Title: Homo sapiens FOXF2 (Forkhead box protein F2) [Q12947]

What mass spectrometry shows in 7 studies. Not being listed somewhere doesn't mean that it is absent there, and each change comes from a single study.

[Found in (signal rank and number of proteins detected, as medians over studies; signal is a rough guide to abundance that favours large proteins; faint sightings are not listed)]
- SK-MEL-28 cells  no. 7000 of 11000 (1 study)

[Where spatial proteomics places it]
- nucleus  Flp-In 293 cells, HEK293 cells

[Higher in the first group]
- chronic heat stress 39 °C for 4 days vs 37 °C, wild type [human HEK293T cells]: 1.5× (n=3)

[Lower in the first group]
- large cell carcinoma vs adenocarcinoma [early-stage non-small cell lung cancer tumours]: 1.5× (n=22)
- aging vs control [human WI-38 fibroblast cells]: 2×

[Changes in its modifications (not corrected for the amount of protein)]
- K89 acetylation (Q12947): MS-275 (3 µM, 24 h) vs untreated [human HAP1 cells]: 1.6× lower (n=3)